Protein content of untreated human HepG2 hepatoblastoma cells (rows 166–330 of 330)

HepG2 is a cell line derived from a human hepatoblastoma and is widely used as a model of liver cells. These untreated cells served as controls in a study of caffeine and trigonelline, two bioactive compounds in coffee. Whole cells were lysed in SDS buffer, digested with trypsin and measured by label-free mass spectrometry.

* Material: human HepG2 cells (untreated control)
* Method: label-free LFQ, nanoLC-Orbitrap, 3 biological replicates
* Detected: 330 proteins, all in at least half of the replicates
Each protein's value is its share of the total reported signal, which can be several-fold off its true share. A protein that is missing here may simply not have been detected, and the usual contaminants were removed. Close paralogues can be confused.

{"Rank": 166, "Gene": "RPS18", "Accession": "P62269", "Protein name": "Small ribosomal subunit protein uS13", "Share (%)": 0.14, "Found in": "2/3"}
{"Rank": 167, "Gene": "HADHA", "Accession": "P40939", "Protein name": "Trifunctional enzyme subunit alpha, mitochondrial", "Share (%)": 0.14, "Found in": "3/3"}
{"Rank": 168, "Gene": "LRRC59", "Accession": "Q96AG4", "Protein name": "Leucine-rich repeat-containing protein 59", "Share (%)": 0.14, "Found in": "3/3"}
{"Rank": 169, "Gene": "IGF2BP1", "Accession": "Q9NZI8", "Protein name": "Insulin-like growth factor 2 mRNA-binding protein 1", "Share (%)": 0.14, "Found in": "3/3"}
{"Rank": 170, "Gene": "SYNCRIP", "Accession": "O60506", "Protein name": "Heterogeneous nuclear ribonucleoprotein Q", "Share (%)": 0.14, "Found in": "3/3"}
{"Rank": 171, "Gene": "EML4", "Accession": "Q9HC35", "Protein name": "Echinoderm microtubule-associated protein-like 4", "Share (%)": 0.14, "Found in": "2/3"}
{"Rank": 172, "Gene": "RPN1", "Accession": "P04843", "Protein name": "Dolichyl-diphosphooligosaccharide--protein glycosyltransferase subunit 1", "Share (%)": 0.14, "Found in": "3/3"}
{"Rank": 173, "Gene": "RPL30", "Accession": "P62888", "Protein name": "Large ribosomal subunit protein eL30", "Share (%)": 0.14, "Found in": "3/3"}
{"Rank": 174, "Gene": "CLTC", "Accession": "Q00610", "Protein name": "Clathrin heavy chain 1", "Share (%)": 0.14, "Found in": "3/3"}
{"Rank": 175, "Gene": "ST13P4/ST13/ST13P5", "Accession": "Q8IZP2", "Protein name": "Putative protein FAM10A4", "Share (%)": 0.13, "Found in": "3/3"}
{"Rank": 176, "Gene": "ANXA4", "Accession": "P09525", "Protein name": "Annexin A4", "Share (%)": 0.13, "Found in": "3/3"}
{"Rank": 177, "Gene": "XRCC6", "Accession": "P12956", "Protein name": "X-ray repair cross-complementing protein 6", "Share (%)": 0.13, "Found in": "3/3"}
{"Rank": 178, "Gene": "NONO", "Accession": "Q15233", "Protein name": "Non-POU domain-containing octamer-binding protein", "Share (%)": 0.13, "Found in": "3/3"}
{"Rank": 179, "Gene": "RPL3", "Accession": "P39023", "Protein name": "Large ribosomal subunit protein uL3", "Share (%)": 0.13, "Found in": "3/3"}
{"Rank": 180, "Gene": "NAP1L1", "Accession": "P55209", "Protein name": "Nucleosome assembly protein 1-like 1", "Share (%)": 0.13, "Found in": "3/3"}
{"Rank": 181, "Gene": "PPP2R1A/PPP2R1B", "Accession": "P30153", "Protein name": "Serine/threonine-protein phosphatase 2A 65 kDa regulatory subunit A alpha isoform", "Share (%)": 0.13, "Found in": "3/3"}
{"Rank": 182, "Gene": "SURF4", "Accession": "O15260", "Protein name": "Surfeit locus protein 4", "Share (%)": 0.13, "Found in": "3/3"}
{"Rank": 183, "Gene": "PA2G4", "Accession": "Q9UQ80", "Protein name": "Proliferation-associated protein 2G4", "Share (%)": 0.13, "Found in": "3/3"}
{"Rank": 184, "Gene": "HNRNPR", "Accession": "O43390", "Protein name": "Heterogeneous nuclear ribonucleoprotein R", "Share (%)": 0.13, "Found in": "2/3"}
{"Rank": 185, "Gene": "PHB1", "Accession": "P35232", "Protein name": "Prohibitin 1", "Share (%)": 0.13, "Found in": "3/3"}
{"Rank": 186, "Gene": "HNRNPF", "Accession": "P52597", "Protein name": "Heterogeneous nuclear ribonucleoprotein F", "Share (%)": 0.13, "Found in": "3/3"}
{"Rank": 187, "Gene": "CDC42", "Accession": "P60953", "Protein name": "Cell division control protein 42 homolog", "Share (%)": 0.12, "Found in": "3/3"}
{"Rank": 188, "Gene": "DDX5", "Accession": "P17844", "Protein name": "Probable ATP-dependent RNA helicase DDX5", "Share (%)": 0.12, "Found in": "3/3"}
{"Rank": 189, "Gene": "DNAH6", "Accession": "Q9C0G6", "Protein name": "Dynein axonemal heavy chain 6", "Share (%)": 0.12, "Found in": "2/3"}
{"Rank": 190, "Gene": "ACLY", "Accession": "P53396", "Protein name": "ATP-citrate synthase", "Share (%)": 0.12, "Found in": "3/3"}
{"Rank": 191, "Gene": "CTSD", "Accession": "P07339", "Protein name": "Cathepsin D", "Share (%)": 0.12, "Found in": "3/3"}
{"Rank": 192, "Gene": "CAP1", "Accession": "Q01518", "Protein name": "Adenylyl cyclase-associated protein 1", "Share (%)": 0.12, "Found in": "3/3"}
{"Rank": 193, "Gene": "RPS13", "Accession": "P62277", "Protein name": "Small ribosomal subunit protein uS15", "Share (%)": 0.12, "Found in": "3/3"}
{"Rank": 194, "Gene": "RPL12", "Accession": "P30050", "Protein name": "Large ribosomal subunit protein uL11", "Share (%)": 0.12, "Found in": "3/3"}
{"Rank": 195, "Gene": "CPPED1", "Accession": "Q9BRF8", "Protein name": "Serine/threonine-protein phosphatase CPPED1", "Share (%)": 0.12, "Found in": "3/3"}
{"Rank": 196, "Gene": "YWHAE", "Accession": "P62258", "Protein name": "14-3-3 protein epsilon", "Share (%)": 0.12, "Found in": "3/3"}
{"Rank": 197, "Gene": "VDAC2", "Accession": "P45880", "Protein name": "Non-selective voltage-gated ion channel VDAC2", "Share (%)": 0.12, "Found in": "3/3"}
{"Rank": 198, "Gene": "LRPPRC", "Accession": "P42704", "Protein name": "Leucine-rich PPR motif-containing protein, mitochondrial", "Share (%)": 0.12, "Found in": "3/3"}
{"Rank": 199, "Gene": "RPS17", "Accession": "P08708", "Protein name": "Small ribosomal subunit protein eS17", "Share (%)": 0.12, "Found in": "3/3"}
{"Rank": 200, "Gene": "RRBP1", "Accession": "Q9P2E9", "Protein name": "Ribosome-binding protein 1", "Share (%)": 0.12, "Found in": "3/3"}
{"Rank": 201, "Gene": "EIF4B", "Accession": "P23588", "Protein name": "Eukaryotic translation initiation factor 4B", "Share (%)": 0.11, "Found in": "3/3"}
{"Rank": 202, "Gene": "STIP1", "Accession": "P31948", "Protein name": "Stress-induced-phosphoprotein 1", "Share (%)": 0.11, "Found in": "3/3"}
{"Rank": 203, "Gene": "KIF5C/KIF5B/KIF5A", "Accession": "O60282", "Protein name": "Kinesin heavy chain isoform 5C", "Share (%)": 0.11, "Found in": "2/3"}
{"Rank": 204, "Gene": "UBE2N/UBE2NL", "Accession": "P61088", "Protein name": "Ubiquitin-conjugating enzyme E2 N", "Share (%)": 0.11, "Found in": "2/3"}
{"Rank": 205, "Gene": "SOD1", "Accession": "P00441", "Protein name": "Superoxide dismutase [Cu-Zn]", "Share (%)": 0.11, "Found in": "3/3"}
{"Rank": 206, "Gene": "DBI", "Accession": "P07108", "Protein name": "Acyl-CoA-binding protein", "Share (%)": 0.11, "Found in": "2/3"}
{"Rank": 207, "Gene": "PCBP2/PCBP3", "Accession": "Q15366", "Protein name": "Poly(rC)-binding protein 2", "Share (%)": 0.11, "Found in": "3/3"}
{"Rank": 208, "Gene": "EIF6", "Accession": "P56537", "Protein name": "Eukaryotic translation initiation factor 6", "Share (%)": 0.11, "Found in": "3/3"}
{"Rank": 209, "Gene": "CCT5", "Accession": "P48643", "Protein name": "T-complex protein 1 subunit epsilon", "Share (%)": 0.11, "Found in": "3/3"}
{"Rank": 210, "Gene": "UBA1", "Accession": "P22314", "Protein name": "Ubiquitin-like modifier-activating enzyme 1", "Share (%)": 0.11, "Found in": "3/3"}
{"Rank": 211, "Gene": "ACAT1", "Accession": "P24752", "Protein name": "Acetyl-CoA acetyltransferase, mitochondrial", "Share (%)": 0.11, "Found in": "3/3"}
{"Rank": 212, "Gene": "PDCD5", "Accession": "O14737", "Protein name": "Programmed cell death protein 5", "Share (%)": 0.11, "Found in": "3/3"}
{"Rank": 213, "Gene": "SRSF3", "Accession": "P84103", "Protein name": "Serine/arginine-rich splicing factor 3", "Share (%)": 0.11, "Found in": "3/3"}
{"Rank": 214, "Gene": "PSMA6", "Accession": "P60900", "Protein name": "Proteasome subunit alpha type-6", "Share (%)": 0.11, "Found in": "3/3"}
{"Rank": 215, "Gene": "ILF2", "Accession": "Q12905", "Protein name": "Interleukin enhancer-binding factor 2", "Share (%)": 0.11, "Found in": "3/3"}
{"Rank": 216, "Gene": "ATIC", "Accession": "P31939", "Protein name": "Bifunctional purine biosynthesis protein ATIC", "Share (%)": 0.11, "Found in": "3/3"}
{"Rank": 217, "Gene": "DDX39B", "Accession": "Q13838", "Protein name": "Spliceosome RNA helicase DDX39B", "Share (%)": 0.11, "Found in": "3/3"}
{"Rank": 218, "Gene": "RAB5C", "Accession": "P51148", "Protein name": "Ras-related protein Rab-5C", "Share (%)": 0.1, "Found in": "3/3"}
{"Rank": 219, "Gene": "QPRT", "Accession": "Q15274", "Protein name": "Nicotinate-nucleotide pyrophosphorylase [carboxylating]", "Share (%)": 0.1, "Found in": "2/3"}
{"Rank": 220, "Gene": "CCT7", "Accession": "Q99832", "Protein name": "T-complex protein 1 subunit eta", "Share (%)": 0.1, "Found in": "3/3"}
{"Rank": 221, "Gene": "VAT1", "Accession": "Q99536", "Protein name": "Synaptic vesicle membrane protein VAT-1 homolog", "Share (%)": 0.1, "Found in": "2/3"}
{"Rank": 222, "Gene": "DDX3X/DDX3Y", "Accession": "O00571", "Protein name": "ATP-dependent RNA helicase DDX3X", "Share (%)": 0.1, "Found in": "3/3"}
{"Rank": 223, "Gene": "SULT2A1", "Accession": "Q06520", "Protein name": "Sulfotransferase 2A1", "Share (%)": 0.099, "Found in": "3/3"}
{"Rank": 224, "Gene": "RPL14", "Accession": "P50914", "Protein name": "Large ribosomal subunit protein eL14", "Share (%)": 0.099, "Found in": "3/3"}
{"Rank": 225, "Gene": "TKFC", "Accession": "Q3LXA3", "Protein name": "Triokinase/FMN cyclase", "Share (%)": 0.099, "Found in": "3/3"}
{"Rank": 226, "Gene": "HYOU1", "Accession": "Q9Y4L1", "Protein name": "Hypoxia up-regulated protein 1", "Share (%)": 0.098, "Found in": "3/3"}
{"Rank": 227, "Gene": "ATP5PD", "Accession": "O75947", "Protein name": "ATP synthase peripheral stalk subunit d, mitochondrial", "Share (%)": 0.097, "Found in": "3/3"}
{"Rank": 228, "Gene": "SLC3A2", "Accession": "P08195", "Protein name": "Amino acid transporter heavy chain SLC3A2", "Share (%)": 0.096, "Found in": "2/3"}
{"Rank": 229, "Gene": "CAPZA1/CAPZA2", "Accession": "P52907", "Protein name": "F-actin-capping protein subunit alpha-1", "Share (%)": 0.095, "Found in": "3/3"}
{"Rank": 230, "Gene": "MDH1", "Accession": "P40925", "Protein name": "Malate dehydrogenase, cytoplasmic", "Share (%)": 0.095, "Found in": "2/3"}
{"Rank": 231, "Gene": "CCT4", "Accession": "P50991", "Protein name": "T-complex protein 1 subunit delta", "Share (%)": 0.094, "Found in": "3/3"}
{"Rank": 232, "Gene": "ACSL4", "Accession": "O60488", "Protein name": "Long-chain-fatty-acid--CoA ligase 4", "Share (%)": 0.092, "Found in": "3/3"}
{"Rank": 233, "Gene": "HADHB", "Accession": "P55084", "Protein name": "Trifunctional enzyme subunit beta, mitochondrial", "Share (%)": 0.091, "Found in": "3/3"}
{"Rank": 234, "Gene": "SLC25A3", "Accession": "Q00325", "Protein name": "Solute carrier family 25 member 3", "Share (%)": 0.091, "Found in": "3/3"}
{"Rank": 235, "Gene": "PSAT1", "Accession": "Q9Y617", "Protein name": "Phosphoserine aminotransferase", "Share (%)": 0.09, "Found in": "2/3"}
{"Rank": 236, "Gene": "KPNB1", "Accession": "Q14974", "Protein name": "Importin subunit beta-1", "Share (%)": 0.089, "Found in": "3/3"}
{"Rank": 237, "Gene": "COPA", "Accession": "P53621", "Protein name": "Coatomer subunit alpha", "Share (%)": 0.085, "Found in": "3/3"}
{"Rank": 238, "Gene": "SRP9", "Accession": "P49458", "Protein name": "Signal recognition particle 9 kDa protein", "Share (%)": 0.083, "Found in": "3/3"}
{"Rank": 239, "Gene": "MATR3", "Accession": "P43243", "Protein name": "Matrin-3", "Share (%)": 0.083, "Found in": "3/3"}
{"Rank": 240, "Gene": "HSPA4", "Accession": "P34932", "Protein name": "Heat shock 70 kDa protein 4", "Share (%)": 0.083, "Found in": "3/3"}
{"Rank": 241, "Gene": "FLNB", "Accession": "O75369", "Protein name": "Filamin-B", "Share (%)": 0.082, "Found in": "3/3"}
{"Rank": 242, "Gene": "SULT1A4/SULT1A3", "Accession": "P0DMN0", "Protein name": "Sulfotransferase 1A4", "Share (%)": 0.082, "Found in": "3/3"}
{"Rank": 243, "Gene": "EIF4A3", "Accession": "P38919", "Protein name": "Eukaryotic initiation factor 4A-III", "Share (%)": 0.082, "Found in": "3/3"}
{"Rank": 244, "Gene": "RPS23", "Accession": "P62266", "Protein name": "Small ribosomal subunit protein uS12", "Share (%)": 0.082, "Found in": "2/3"}
{"Rank": 245, "Gene": "IPO5", "Accession": "O00410", "Protein name": "Importin-5", "Share (%)": 0.082, "Found in": "3/3"}
{"Rank": 246, "Gene": "ALDOC", "Accession": "P09972", "Protein name": "Fructose-bisphosphate aldolase C", "Share (%)": 0.081, "Found in": "3/3"}
{"Rank": 247, "Gene": "SPTAN1", "Accession": "Q13813", "Protein name": "Spectrin alpha chain, non-erythrocytic 1", "Share (%)": 0.08, "Found in": "3/3"}
{"Rank": 248, "Gene": "AGMAT", "Accession": "Q9BSE5", "Protein name": "Guanidino acid hydrolase, mitochondrial", "Share (%)": 0.078, "Found in": "2/3"}
{"Rank": 249, "Gene": "STRAP", "Accession": "Q9Y3F4", "Protein name": "Serine-threonine kinase receptor-associated protein", "Share (%)": 0.077, "Found in": "3/3"}
{"Rank": 250, "Gene": "ECHS1", "Accession": "P30084", "Protein name": "Enoyl-CoA hydratase, mitochondrial", "Share (%)": 0.077, "Found in": "3/3"}
{"Rank": 251, "Gene": "DDX21", "Accession": "Q9NR30", "Protein name": "Nucleolar RNA helicase 2", "Share (%)": 0.077, "Found in": "3/3"}
{"Rank": 252, "Gene": "HSD17B4", "Accession": "P51659", "Protein name": "Peroxisomal multifunctional enzyme type 2", "Share (%)": 0.074, "Found in": "2/3"}
{"Rank": 253, "Gene": "RPL10A", "Accession": "P62906", "Protein name": "Large ribosomal subunit protein uL1", "Share (%)": 0.074, "Found in": "2/3"}
{"Rank": 254, "Gene": "PCMT1", "Accession": "P22061", "Protein name": "Protein-L-isoaspartate(D-aspartate) O-methyltransferase", "Share (%)": 0.073, "Found in": "2/3"}
{"Rank": 255, "Gene": "PSMB4", "Accession": "P28070", "Protein name": "Proteasome subunit beta type-4", "Share (%)": 0.073, "Found in": "3/3"}
{"Rank": 256, "Gene": "GOT1", "Accession": "P17174", "Protein name": "Aspartate aminotransferase, cytoplasmic", "Share (%)": 0.07, "Found in": "3/3"}
{"Rank": 257, "Gene": "PHGDH", "Accession": "O43175", "Protein name": "D-3-phosphoglycerate dehydrogenase", "Share (%)": 0.07, "Found in": "3/3"}
{"Rank": 258, "Gene": "MYL6", "Accession": "P60660", "Protein name": "Myosin light polypeptide 6", "Share (%)": 0.069, "Found in": "3/3"}
{"Rank": 259, "Gene": "UGP2", "Accession": "Q16851", "Protein name": "UTP--glucose-1-phosphate uridylyltransferase", "Share (%)": 0.069, "Found in": "3/3"}
{"Rank": 260, "Gene": "SAR1A", "Accession": "Q9NR31", "Protein name": "Small COPII coat GTPase SAR1A", "Share (%)": 0.069, "Found in": "3/3"}
{"Rank": 261, "Gene": "FLNA", "Accession": "P21333", "Protein name": "Filamin-A", "Share (%)": 0.069, "Found in": "3/3"}
{"Rank": 262, "Gene": "SSR4", "Accession": "P51571", "Protein name": "Translocon-associated protein subunit delta", "Share (%)": 0.068, "Found in": "3/3"}
{"Rank": 263, "Gene": "APEX1", "Accession": "P27695", "Protein name": "DNA repair nuclease/redox regulator APEX1", "Share (%)": 0.068, "Found in": "2/3"}
{"Rank": 264, "Gene": "DHX9", "Accession": "Q08211", "Protein name": "ATP-dependent RNA helicase A", "Share (%)": 0.068, "Found in": "3/3"}
{"Rank": 265, "Gene": "RPL27A", "Accession": "P46776", "Protein name": "Large ribosomal subunit protein uL15", "Share (%)": 0.068, "Found in": "2/3"}
{"Rank": 266, "Gene": "SNRPN/SNRPB", "Accession": "P63162", "Protein name": "Small nuclear ribonucleoprotein-associated protein N", "Share (%)": 0.068, "Found in": "2/3"}
{"Rank": 267, "Gene": "ALDH1B1", "Accession": "P30837", "Protein name": "Aldehyde dehydrogenase X, mitochondrial", "Share (%)": 0.066, "Found in": "2/3"}
{"Rank": 268, "Gene": "PSMD1", "Accession": "Q99460", "Protein name": "26S proteasome non-ATPase regulatory subunit 1", "Share (%)": 0.066, "Found in": "3/3"}
{"Rank": 269, "Gene": "PRKDC", "Accession": "P78527", "Protein name": "DNA-dependent protein kinase catalytic subunit", "Share (%)": 0.065, "Found in": "3/3"}
{"Rank": 270, "Gene": "PSMA4", "Accession": "P25789", "Protein name": "Proteasome subunit alpha type-4", "Share (%)": 0.065, "Found in": "3/3"}
{"Rank": 271, "Gene": "EZR", "Accession": "P15311", "Protein name": "Ezrin", "Share (%)": 0.062, "Found in": "3/3"}
{"Rank": 272, "Gene": "ACSL3", "Accession": "O95573", "Protein name": "Fatty acid CoA ligase Acsl3", "Share (%)": 0.061, "Found in": "3/3"}
{"Rank": 273, "Gene": "VPS35", "Accession": "Q96QK1", "Protein name": "Vacuolar protein sorting-associated protein 35", "Share (%)": 0.06, "Found in": "3/3"}
{"Rank": 274, "Gene": "MYH10", "Accession": "P35580", "Protein name": "Myosin-10", "Share (%)": 0.06, "Found in": "3/3"}
{"Rank": 275, "Gene": "SPTBN1", "Accession": "Q01082", "Protein name": "Spectrin beta chain, non-erythrocytic 1", "Share (%)": 0.058, "Found in": "3/3"}
{"Rank": 276, "Gene": "MYH9", "Accession": "P35579", "Protein name": "Myosin-9", "Share (%)": 0.057, "Found in": "3/3"}
{"Rank": 277, "Gene": "ARCN1", "Accession": "P48444", "Protein name": "Coatomer subunit delta", "Share (%)": 0.057, "Found in": "2/3"}
{"Rank": 278, "Gene": "HSPH1", "Accession": "Q92598", "Protein name": "Heat shock protein 105 kDa", "Share (%)": 0.056, "Found in": "3/3"}
{"Rank": 279, "Gene": "ATP5PO", "Accession": "P48047", "Protein name": "ATP synthase peripheral stalk subunit OSCP, mitochondrial", "Share (%)": 0.056, "Found in": "3/3"}
{"Rank": 280, "Gene": "CKB", "Accession": "P12277", "Protein name": "Creatine kinase B-type", "Share (%)": 0.055, "Found in": "3/3"}
{"Rank": 281, "Gene": "CDC37", "Accession": "Q16543", "Protein name": "Hsp90 co-chaperone Cdc37", "Share (%)": 0.053, "Found in": "3/3"}
{"Rank": 282, "Gene": "ETFA", "Accession": "P13804", "Protein name": "Electron transfer flavoprotein subunit alpha, mitochondrial", "Share (%)": 0.053, "Found in": "3/3"}
{"Rank": 283, "Gene": "CKAP4", "Accession": "Q07065", "Protein name": "Cytoskeleton-associated protein 4", "Share (%)": 0.051, "Found in": "3/3"}
{"Rank": 284, "Gene": "CSE1L", "Accession": "P55060", "Protein name": "Exportin-2", "Share (%)": 0.05, "Found in": "2/3"}
{"Rank": 285, "Gene": "NPEPPS", "Accession": "P55786", "Protein name": "Puromycin-sensitive aminopeptidase", "Share (%)": 0.05, "Found in": "3/3"}
{"Rank": 286, "Gene": "VARS1", "Accession": "P26640", "Protein name": "Valine--tRNA ligase", "Share (%)": 0.048, "Found in": "2/3"}
{"Rank": 287, "Gene": "COPG1/COPG2", "Accession": "Q9Y678", "Protein name": "Coatomer subunit gamma-1", "Share (%)": 0.048, "Found in": "3/3"}
{"Rank": 288, "Gene": "LMNB1", "Accession": "P20700", "Protein name": "Lamin-B1", "Share (%)": 0.046, "Found in": "2/3"}
{"Rank": 289, "Gene": "PRXL2A", "Accession": "Q9BRX8", "Protein name": "Peroxiredoxin-like 2A", "Share (%)": 0.046, "Found in": "3/3"}
{"Rank": 290, "Gene": "MTHFD1", "Accession": "P11586", "Protein name": "C-1-tetrahydrofolate synthase, cytoplasmic", "Share (%)": 0.046, "Found in": "3/3"}
{"Rank": 291, "Gene": "CNP", "Accession": "P09543", "Protein name": "2',3'-cyclic-nucleotide 3'-phosphodiesterase", "Share (%)": 0.045, "Found in": "2/3"}
{"Rank": 292, "Gene": "ECH1", "Accession": "Q13011", "Protein name": "Delta(3,5)-Delta(2,4)-dienoyl-CoA isomerase, mitochondrial", "Share (%)": 0.044, "Found in": "3/3"}
{"Rank": 293, "Gene": "MT-CO2", "Accession": "P00403", "Protein name": "Cytochrome c oxidase subunit 2", "Share (%)": 0.043, "Found in": "2/3"}
{"Rank": 294, "Gene": "DCXR", "Accession": "Q7Z4W1", "Protein name": "L-xylulose reductase", "Share (%)": 0.043, "Found in": "3/3"}
{"Rank": 295, "Gene": "SLC25A13", "Accession": "Q9UJS0", "Protein name": "Electrogenic aspartate/glutamate antiporter SLC25A13, mitochondrial", "Share (%)": 0.042, "Found in": "3/3"}
{"Rank": 296, "Gene": "PSMA2", "Accession": "P25787", "Protein name": "Proteasome subunit alpha type-2", "Share (%)": 0.041, "Found in": "3/3"}
{"Rank": 297, "Gene": "ANXA6", "Accession": "P08133", "Protein name": "Annexin A6", "Share (%)": 0.04, "Found in": "3/3"}
{"Rank": 298, "Gene": "ATP5MF", "Accession": "P56134", "Protein name": "ATP synthase F(0) complex subunit f, mitochondrial", "Share (%)": 0.039, "Found in": "3/3"}
{"Rank": 299, "Gene": "PSMC3", "Accession": "P17980", "Protein name": "26S proteasome regulatory subunit 6A", "Share (%)": 0.037, "Found in": "3/3"}
{"Rank": 300, "Gene": "TLN1", "Accession": "Q9Y490", "Protein name": "Talin-1", "Share (%)": 0.035, "Found in": "3/3"}
{"Rank": 301, "Gene": "PLIN3", "Accession": "O60664", "Protein name": "Perilipin-3", "Share (%)": 0.035, "Found in": "2/3"}
{"Rank": 302, "Gene": "POR", "Accession": "P16435", "Protein name": "NADPH--cytochrome P450 reductase", "Share (%)": 0.034, "Found in": "3/3"}
{"Rank": 303, "Gene": "PSME3", "Accession": "P61289", "Protein name": "Proteasome activator complex subunit 3", "Share (%)": 0.034, "Found in": "2/3"}
{"Rank": 304, "Gene": "NOP56", "Accession": "O00567", "Protein name": "Nucleolar protein 56", "Share (%)": 0.032, "Found in": "3/3"}
{"Rank": 305, "Gene": "GCN1", "Accession": "Q92616", "Protein name": "Stalled ribosome sensor GCN1", "Share (%)": 0.032, "Found in": "3/3"}
{"Rank": 306, "Gene": "PPP1CC/PPP1CB/PPP1CA", "Accession": "P36873", "Protein name": "Serine/threonine-protein phosphatase PP1-gamma catalytic subunit", "Share (%)": 0.031, "Found in": "2/3"}
{"Rank": 307, "Gene": "VCL", "Accession": "P18206", "Protein name": "Vinculin", "Share (%)": 0.028, "Found in": "3/3"}
{"Rank": 308, "Gene": "NPM3", "Accession": "O75607", "Protein name": "Nucleoplasmin-3", "Share (%)": 0.028, "Found in": "2/3"}
{"Rank": 309, "Gene": "NAP1L4", "Accession": "Q99733", "Protein name": "Nucleosome assembly protein 1-like 4", "Share (%)": 0.027, "Found in": "3/3"}
{"Rank": 310, "Gene": "SEC23A", "Accession": "Q15436", "Protein name": "Protein transport protein Sec23A", "Share (%)": 0.027, "Found in": "3/3"}
{"Rank": 311, "Gene": "AARS1", "Accession": "P49588", "Protein name": "Alanine--tRNA ligase, cytoplasmic", "Share (%)": 0.027, "Found in": "3/3"}
{"Rank": 312, "Gene": "HNRNPH3", "Accession": "P31942", "Protein name": "Heterogeneous nuclear ribonucleoprotein H3", "Share (%)": 0.026, "Found in": "2/3"}
{"Rank": 313, "Gene": "GLDC", "Accession": "P23378", "Protein name": "Glycine dehydrogenase (decarboxylating), mitochondrial", "Share (%)": 0.025, "Found in": "2/3"}
{"Rank": 314, "Gene": "CPNE1", "Accession": "Q99829", "Protein name": "Copine-1", "Share (%)": 0.025, "Found in": "3/3"}
{"Rank": 315, "Gene": "MPST", "Accession": "P25325", "Protein name": "3-mercaptopyruvate sulfurtransferase", "Share (%)": 0.024, "Found in": "2/3"}
{"Rank": 316, "Gene": "RARS1", "Accession": "P54136", "Protein name": "Arginine--tRNA ligase, cytoplasmic", "Share (%)": 0.023, "Found in": "3/3"}
{"Rank": 317, "Gene": "STOML2", "Accession": "Q9UJZ1", "Protein name": "Stomatin-like protein 2, mitochondrial", "Share (%)": 0.023, "Found in": "3/3"}
{"Rank": 318, "Gene": "MARS1", "Accession": "P56192", "Protein name": "Methionine--tRNA ligase, cytoplasmic", "Share (%)": 0.022, "Found in": "3/3"}
{"Rank": 319, "Gene": "CNDP2", "Accession": "Q96KP4", "Protein name": "Cytosolic non-specific dipeptidase", "Share (%)": 0.021, "Found in": "2/3"}
{"Rank": 320, "Gene": "PSMD14", "Accession": "O00487", "Protein name": "26S proteasome non-ATPase regulatory subunit 14", "Share (%)": 0.021, "Found in": "3/3"}
{"Rank": 321, "Gene": "PGM1", "Accession": "P36871", "Protein name": "Phosphoglucomutase-1", "Share (%)": 0.019, "Found in": "3/3"}
{"Rank": 322, "Gene": "MMS19", "Accession": "Q96T76", "Protein name": "MMS19 nucleotide excision repair protein homolog", "Share (%)": 0.017, "Found in": "3/3"}
{"Rank": 323, "Gene": "SNRPD1", "Accession": "P62314", "Protein name": "Small nuclear ribonucleoprotein Sm D1", "Share (%)": 0.017, "Found in": "3/3"}
{"Rank": 324, "Gene": "HUWE1", "Accession": "Q7Z6Z7", "Protein name": "E3 ubiquitin-protein ligase HUWE1", "Share (%)": 0.016, "Found in": "2/3"}
{"Rank": 325, "Gene": "DYNC1H1", "Accession": "Q14204", "Protein name": "Cytoplasmic dynein 1 heavy chain 1", "Share (%)": 0.013, "Found in": "2/3"}
{"Rank": 326, "Gene": "HADH", "Accession": "Q16836", "Protein name": "Hydroxyacyl-coenzyme A dehydrogenase, mitochondrial", "Share (%)": 0.013, "Found in": "3/3"}
{"Rank": 327, "Gene": "EFTUD2", "Accession": "Q15029", "Protein name": "116 kDa U5 small nuclear ribonucleoprotein component", "Share (%)": 0.011, "Found in": "2/3"}
{"Rank": 328, "Gene": "PSME2", "Accession": "Q9UL46", "Protein name": "Proteasome activator complex subunit 2", "Share (%)": 0.0073, "Found in": "2/3"}
{"Rank": 329, "Gene": "PSMC4", "Accession": "P43686", "Protein name": "26S proteasome regulatory subunit 6B", "Share (%)": 0.0067, "Found in": "3/3"}
{"Rank": 330, "Gene": "CHD4", "Accession": "Q14839", "Protein name": "Chromodomain-helicase-DNA-binding protein 4", "Share (%)": 0.0018, "Found in": "3/3"}